Monoethyl malonate

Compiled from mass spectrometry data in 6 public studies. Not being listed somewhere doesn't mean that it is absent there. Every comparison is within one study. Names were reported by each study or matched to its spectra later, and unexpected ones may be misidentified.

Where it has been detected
- feces (Homo sapiens)	2 studies
- urine (Homo sapiens)	1 study
- blood serum (Homo sapiens)	1 study
- glioma stem cells (Homo sapiens)	1 study
- kidney (Mus musculus)	1 study